Title: Homo sapiens MTX1 Metaxin-1 [Q13505] (entries 1 to 262 of 788)

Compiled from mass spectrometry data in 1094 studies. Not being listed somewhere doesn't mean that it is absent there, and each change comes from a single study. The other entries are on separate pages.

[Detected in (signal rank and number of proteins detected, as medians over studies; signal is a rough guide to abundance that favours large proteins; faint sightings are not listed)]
- PEO1 cells	#550 of 6300 (1 study)
- OV231 cells	#720 of 7200 (1 study)
- NCI-H929 cells	#880 of 8500 (1 study)
- Huh7 xenograft tumor (Homo sapiens with Mus musculus)	#660 of 4400 (1 study)
- 1321N1 cells	#1100 of 11000 (1 study)
- UM-UC-3 cells	#860 of 5200 (1 study)
- TT cells	#1100 of 8100 (1 study)
- pancreatic cancer cells	#970 of 6300 (3 studies, 870 to 2400)
- NCI-H660 cells	#1200 of 9500 (1 study)
- bile duct	#900 of 4600 (1 study)
- KM12 cells	#1100 of 6700 (1 study)
- SKM-1 cells	#1100 of 6000 (1 study)
- 451Lu cells	#870 of 4000 (1 study)
- JJN-3 cells	#1300 of 8400 (1 study)
- SU.86.86 cells	#1300 of 7900 (1 study)
- induced hepatocytes	#1100 of 5900 (1 study)
- C3A cells	#840 of 3400 (1 study)
- proximal tubular epithelial cells	#1100 of 6400 (1 study)
- Burkitt lymphoma tumor	#1000 of 4900 (1 study)
- right atrial appendage	#930 of 3900 (1 study)
- NCI-H23 cells	#1100 of 5400 (2 studies, 840 to 1300)
- PLB-985 cells	#1100 of 5900 (1 study)
- KYSE-270 cells	#1400 of 8300 (1 study)
- KM12C cells	#1200 of 6800 (1 study)
- SK-MEL-28 cells	#1300 of 7000 (2 studies)
- Merkel cell carcinoma xenograft tumor (Homo sapiens with Mus musculus)	#1600 of 11000 (1 study)
- LS174T cells	#1200 of 6000 (1 study)
- MKN45 cells	#780 of 2400 (1 study)
- germinal vesicle oocytes	#1200 of 6000 (1 study)
- occipital artery	#1000 of 4200 (1 study)
- NUGC-4 cells	#780 of 2300 (1 study)
- A431 cells	#1500 of 7900 (3 studies, 1400 to 2000)
- cultured cancer cells	#1500 of 8300 (1 study)
- H1299 cells	#1400 of 7300 (3 studies, 1300 to 1700)
- Huh7 cells (Homo sapiens with MERS coronavirus)	#1400 of 6900 (1 study)
- UT-7 cells	#1300 of 5900 (1 study)
- 2-cell embryo	#1300 of 6100 (1 study)
- blastocyst	#1300 of 5800 (1 study)
- HEL92.1.7 cells	#1300 of 5800 (1 study)
- MM6 cells	#1400 of 5900 (1 study)
- KM12SM cells	#1400 of 6700 (1 study)
- OV81.2 cells	#1500 of 7200 (1 study)
- SIG-M5 cells	#1400 of 5800 (1 study)
- PL-21 cells	#1400 of 5700 (1 study)
- induced neurons	#1600 of 7600 (3 studies, 1400 to 1800)
- HMy2.C1R cells	#1600 of 7700 (1 study)
- endothelial colony forming cells	#1600 of 8300 (1 study)
- bladder cancer cell lines	#1300 of 4900 (1 study)
- heart left ventricle	#1200 of 4300 (4 studies, 850 to 1400)
- KCNR cells	#1700 of 8700 (1 study)
- hepatic stellate cells	#1500 of 6400 (1 study)
- ML-2 cells	#1400 of 5800 (1 study)
- NCI-H2030 cells	#1400 of 5600 (2 studies, 1300 to 1500)
- Kasumi-1 cells	#1400 of 5200 (2 studies, 1200 to 1500)
- temporal artery	#1200 of 4200 (1 study)
- Mono-Mac-6 cells	#1500 of 6000 (1 study)
- naive pluripotent stem cells	#1200 of 4300 (1 study)
- SW1463 cells	#1800 of 8600 (1 study)
- A549-ACE2 cells (Homo sapiens with Severe acute respiratory syndrome-related coronavirus)	#1400 of 5700 (1 study)
- KG-1 cells	#1500 of 6000 (1 study)
- iPSC-derived cardiac cells	#1600 of 6800 (1 study)
- U-87 MG cells	#1400 of 5200 (4 studies, 1100 to 2000)
- muscle-tendon tissue	#1100 of 3000 (1 study)
- CD4+ T cells	#1700 of 7700 (2 studies, 860 to 2600)
- Huh7 cells	#1600 of 7200 (11 studies, middle half 1000 to 1800)
- RH36 cells	#1300 of 4300 (1 study)
- cultured adipocytes	#1500 of 6000 (1 study)
- pluripotent stem cells	#1500 of 5600 (1 study)
- iPSC-derived myoblasts	#1500 of 5700 (1 study)
- leukemic stem/progenitor cells	#1800 of 7800 (1 study)
- H441 cells	#1800 of 7700 (2 studies, 1700 to 1800)
- neural stem cells	#1800 of 8400 (2 studies, 1600 to 2100)
- pericytes	#1600 of 6500 (1 study)
- RS4;11 cells	#1500 of 5800 (1 study)
- Mast97 cells	#1900 of 8700 (1 study)
- mobilized peripheral blood CD34+ cells	#1800 of 8300 (1 study)
- CuFi-5 cells	#1200 of 3700 (1 study)
- HEK293A cells	#1400 of 4400 (1 study)
- iPSC-derived macrophages	#1400 of 4500 (4 studies, 850 to 2500)
- kidney tubulointerstitium	#1700 of 6800 (1 study)
- ME-1 cells	#1600 of 5800 (1 study)
- MAST109 cells	#1900 of 8700 (1 study)
- IMR-90 cells	#1800 of 7500 (1 study)
- microglia	#1800 of 7200 (1 study)
- interventricular septum	#1500 of 5400 (1 study)
- premotor cortex	#1300 of 3700 (1 study)
- sperm	#1400 of 4500 (6 studies, 680 to 1900)
- Huh7 cells (Homo sapiens with SARS coronavirus)	#1700 of 6500 (1 study)
- MNT-1 cells	#1600 of 5800 (2 studies, 1400 to 1800)
- oocytes	#930 of 1900 (1 study)
- NB4 cells	#1500 of 4900 (2 studies, 1300 to 1700)
- EOL-1 cells	#1600 of 5900 (1 study)
- astrocytes (Homo sapiens with Human immunodeficiency virus 1 with Severe acute respiratory syndrome coronavirus 2)	#1600 of 5600 (1 study)
- HepAD38 cells	#1400 of 4400 (1 study)
- induced pluripotent stem cells	#1800 of 7300 (17 studies, middle half 1400 to 2100)
- Capan-2 cells	#1500 of 4900 (1 study)
- SK-N-BE(2) cells (Homo sapiens with Human alphaherpesvirus 3)	#1600 of 5600 (1 study)
- COR-L24 cells	#2000 of 8500 (1 study)
- PSN1 cells	#2000 of 8900 (1 study)
- hippocampus	#1500 of 4500 (4 studies, 780 to 2800)
- left ventricle myocardium	#1100 of 2700 (2 studies, 880 to 1400)
- H4 cells	#1600 of 5100 (1 study)
- RD cells	#1900 of 7700 (2 studies, 1700 to 2100)
- neuroblastoma cells	#1400 of 3800 (1 study)
- OMM2.3 cells	#1300 of 3300 (1 study)
- liver metastasis	#1800 of 7000 (1 study)
- left ventricle	#1600 of 5000 (5 studies, 960 to 2100)
- SCaBER cells	#1600 of 5400 (1 study)
- OCI-AML5 cells	#1700 of 5900 (1 study)
- pericytes (Homo sapiens with Human immunodeficiency virus 1 with Severe acute respiratory syndrome coronavirus 2)	#1800 of 6500 (1 study)
- RPMI-8226 cells	#1700 of 6200 (2 studies, 1700 to 1800)
- QBI-293 cells	#1800 of 7000 (1 study)
- BT40 cells	#1500 of 4600 (1 study)
- HPNE cells	#1600 of 4900 (1 study)
- blood outgrowth endothelial cells	#2000 of 8300 (1 study)
- iPSC-derived astrocytes	#1800 of 6800 (4 studies, 1100 to 3700)
- PC-3 cells	#1800 of 6400 (9 studies, middle half 1600 to 1800)
- BE(2)-C cells	#1700 of 5400 (2 studies, 1500 to 1800)
- MFM223 and MDA-MB-231 cells	#1900 of 6900 (1 study)
- macrophages	#1400 of 3600 (2 studies, 570 to 2100)
- prefrontal cortex	#2100 of 8500 (1 study)
- right ventricle myocardium	#1200 of 2600 (1 study)
- SD-1 cells	#1700 of 5700 (1 study)
- kidney cortex	#1500 of 4600 (2 studies, 1100 to 2000)
- lung endothelial cells	#2100 of 8500 (1 study)
- ERα-CALUX cells	#1600 of 4700 (1 study)
- N/TERT-1 keratinocytes	#1900 of 6900 (1 study)
- CD4+ CAR-T cells	#1600 of 5100 (1 study)
- liver sinusoidal endothelial cells	#1900 of 6800 (1 study)
- hESC-derived organoids	#1900 of 7200 (1 study)
- acute myeloid leukemia cells	#1500 of 4300 (1 study)
- LS180 cells	#2400 of 11000 (1 study)
- HL-60 cells	#1700 of 5500 (4 studies, 950 to 3000)
- retinal pigment epithelium	#1900 of 7100 (1 study)
- myospheres	#1100 of 2500 (1 study)
- entorhinal cortex	#1600 of 4800 (1 study)
- astrocytes (Homo sapiens with Severe acute respiratory syndrome coronavirus 2)	#1700 of 5600 (1 study)
- kidney endothelial cells	#2100 of 8500 (1 study)
- iPSC-derived cardiomyocytes	#1800 of 6100 (6 studies, 1500 to 2700)
- NB1 cells	#2100 of 8300 (2 studies, 2000 to 2300)
- MCF10A cells	#1700 of 5600 (9 studies, middle half 1600 to 2200)
- AMO-1 cells	#1700 of 5300 (1 study)
- brain endothelial cells	#2200 of 8500 (1 study)
- kidney	#1300 of 3200 (7 studies, 1100 to 1600)
- iPSC-derived endothelial cells	#1900 of 6700 (1 study)
- EBC-1 cells	#2000 of 7100 (1 study)
- glioblastoma cells	#1900 of 6400 (5 studies, 1700 to 3000)
- SeAx cells	#1400 of 3500 (1 study)
- prostate cancer cells	#2200 of 8400 (2 studies, 2000 to 2400)
- anterior lens capsule	#1800 of 5500 (1 study)
- soleus muscle	#1600 of 4700 (2 studies, 1600 to 1700)
- cerebral cortex	#1800 of 5500 (5 studies, 1400 to 3000)
- aortic endothelial cells	#2200 of 8600 (1 study)
- T cells	#1600 of 4400 (5 studies, 1100 to 3000)
- craniopharyngioma	#1400 of 3600 (1 study)
- pericytes (Homo sapiens with Severe acute respiratory syndrome coronavirus 2)	#1900 of 6500 (1 study)
- MIA PaCa-2 cells	#1900 of 6100 (9 studies, middle half 1800 to 2900)
- MOLM-13 cells	#2100 of 7600 (2 studies, 1600 to 2600)
- gastric cancer cell lines	#2100 of 7500 (1 study)
- K029A cells	#2000 of 6600 (1 study)
- BT-20 cells	#1900 of 6000 (2 studies, 1500 to 2300)
- H4 neuroglioma cells	#1400 of 3500 (1 study)
- granulosa cells	#1500 of 4000 (4 studies, 1500 to 1600)
- liver endothelial cells	#2200 of 8400 (1 study)
- 293T cells (Homo sapiens with Severe acute respiratory syndrome coronavirus 2)	#2100 of 7600 (1 study)
- cholangiocytes	#2100 of 7500 (1 study)
- BLM cells	#2100 of 7700 (1 study)
- hepatocyte spheroids	#1400 of 3200 (3 studies, 1400 to 1600)
- B-ALL cells	#1000 of 1800 (1 study)
- urothelial tumor cells	#1500 of 3700 (1 study)
- HEK293T cells	#1800 of 5700 (35 studies, middle half 1700 to 2700)
- jejunal enterocytes	#1900 of 6200 (1 study)
- T-REx-293 cells	#2100 of 7100 (2 studies, 1800 to 2300)
- OECM-1 cells	#2000 of 6700 (1 study)
- kidney tubules	#1700 of 5000 (1 study)
- hepatocytes	#1500 of 3500 (7 studies, 1100 to 1600)
- OVCAR-8 cells	#2000 of 6300 (2 studies, 1300 to 2600)
- SH-SY5Y cells	#2100 of 7100 (15 studies, middle half 1800 to 2700)
- placenta barrier model	#2100 of 7000 (1 study)
- Caco-2 cells	#1700 of 4900 (6 studies, 1300 to 4100)
- KURAMOCHI cells	#1800 of 5100 (1 study)
- HEK293 cells	#1900 of 6000 (44 studies, middle half 1500 to 2100)
- monocyte-derived macrophages	#1900 of 5700 (7 studies, 1600 to 3000)
- MM.1S cells	#1900 of 5600 (8 studies, middle half 1700 to 2500)
- KG-1a cells	#1900 of 6000 (1 study)
- cardiac endothelial cells	#2300 of 8400 (1 study)
- NT2-D1 cells	#1700 of 4800 (1 study)
- prostate cancer organoids	#2100 of 7100 (1 study)
- AC16 cells	#2000 of 6500 (2 studies, 1900 to 2100)
- ChiPS4 cells	#1600 of 3900 (1 study)
- diffuse intrinsic pontine glioma cells	#1300 of 2600 (1 study)
- CA1 region of hippocampus	#1800 of 5300 (1 study)
- RT-112 cells	#1300 of 2600 (2 studies, 1100 to 1400)
- trophectoderm-like cells	#2300 of 8600 (1 study)
- kidney tubular epithelial cells	#2400 of 9200 (1 study)
- Calu-3 cells	#2200 of 7400 (2 studies, 1800 to 2600)
- heart	#1600 of 4200 (3 studies, 1300 to 2300)
- cultured breast cell line	#2100 of 6900 (1 study)
- OPM-2 cells	#2300 of 8100 (1 study)
- MEG-01 cells	#2200 of 7300 (2 studies, 1900 to 2400)
- exocrine pancreas	#1900 of 5800 (2 studies, 1600 to 2300)
- astrocytes	#1800 of 4800 (2 studies, 1700 to 1800)
- adipocytes	#1600 of 3700 (2 studies, 1400 to 1700)
- SK-MEL-239 cells	#1700 of 4700 (1 study)
- glioblastoma primary cells	#1400 of 3200 (1 study)
- peripheral blood AML blasts	#1900 of 5500 (1 study)
- IMR-32 cells	#1400 of 3200 (1 study)
- HepG2 cells	#2000 of 6200 (19 studies, middle half 1600 to 2500)
- SKOV3-IP1 cells	#2000 of 6300 (1 study)
- SaOS-2 cells	#1900 of 5400 (2 studies)
- HSMM-C3 cells	#1700 of 4100 (1 study)
- lymphoblastoid cells	#1500 of 3600 (2 studies, 1300 to 1800)
- HFE145 cells	#1300 of 2400 (1 study)
- OVCAR-3 cells	#2400 of 8700 (2 studies, 670 to 4100)
- cervical squamous cell carcinoma cells	#2100 of 6300 (1 study)
- RERF-LC-KJ cells	#1500 of 3300 (1 study)
- K562 cells	#2000 of 6200 (20 studies, middle half 1600 to 2300)
- A1847 cells	#1700 of 4400 (1 study)
- A549-ACE2 cells (Homo sapiens with Severe acute respiratory syndrome coronavirus 2)	#2000 of 5700 (3 studies, 1500 to 2900)
- myocardium	#1400 of 2800 (1 study)
- A549 cells	#2100 of 6400 (25 studies, middle half 1700 to 2600)
- peripheral blood leukocytes	#1700 of 4100 (1 study)
- A549 cells (Homo sapiens with Human adenovirus C serotype 5)	#2000 of 5600 (1 study)
- enteroids	#2100 of 6300 (1 study)
- Expi293F cells	#1500 of 3400 (1 study)
- pheochromocytoma cells	#1600 of 3600 (1 study)
- Caco-2 cells (Homo sapiens with Severe acute respiratory syndrome coronavirus 2)	#1900 of 5100 (4 studies, 1500 to 2600)
- A549 cells (Homo sapiens with Influenza A virus)	#2200 of 7100 (4 studies, 1800 to 3000)
- C-28/I2 cells	#1600 of 3800 (1 study)
- SF188 cells	#1400 of 2800 (1 study)
- ABC-1 cells	#1500 of 3300 (1 study)
- A2780 cells	#2300 of 7300 (3 studies, 1300 to 2300)
- patient-derived tumoroids	#2100 of 6600 (1 study)
- perirhinal cortex	#1800 of 4900 (1 study)
- A549-ACE2 cells	#2000 of 5700 (3 studies, 1500 to 2700)
- cerebellum	#1600 of 3500 (4 studies, 650 to 2400)
- hepatocyte-like cells	#1500 of 3300 (1 study)
- 293T cells	#1900 of 5400 (2 studies, 1800 to 2100)
- skeletal muscle fibers	#1300 of 2400 (4 studies, 1200 to 2100)
- A673 cells	#2000 of 5900 (2 studies, 1800 to 2300)
- SW620 cells	#2200 of 6500 (5 studies, 1200 to 2400)
- bronchial epithelial cells (Homo sapiens with Severe acute respiratory syndrome coronavirus 2)	#2000 of 5400 (1 study)
- OCI-Ly1 cells	#2400 of 7900 (1 study)
- Ewing sarcoma xenograft tumors (Homo sapiens with Mus musculus)	#2000 of 5600 (1 study)
- trophoblast stem cells	#1900 of 5200 (2 studies, 1300 to 2600)
- SET-2 cells	#2100 of 5900 (1 study)
- THP-1 cells	#2100 of 5900 (12 studies, middle half 1600 to 2600)
- HUVEC	#2300 of 7500 (4 studies, 2100 to 3100)
- KMS-34 cells	#1800 of 4700 (1 study)
- SK-HEP-1 cells	#1600 of 3600 (1 study)
- skeletal muscle	#1500 of 3000 (9 studies, middle half 1200 to 1500)
- MUTZ-3 cells	#1700 of 4200 (1 study)
- SW1710 cells	#1400 of 2500 (1 study)
- LUHMES cells	#1900 of 4700 (2 studies, 1700 to 2000)
- H460 cells	#1900 of 4800 (2 studies)
- EGI-1 cells	#2100 of 5800 (1 study)
- high-grade glioma	#1800 of 4600 (1 study)
- QH cells	#1600 of 3500 (1 study)
- NCI-H1975 cells	#2000 of 5500 (2 studies)
- glioblastoma stem cells	#1500 of 2900 (2 studies, 980 to 2000)
- Panc-1 cells	#2200 of 6600 (5 studies, 1700 to 2900)
- Calu-3 cells (Homo sapiens with Severe acute respiratory syndrome coronavirus 2)	#2400 of 7400 (4 studies, 1600 to 2600)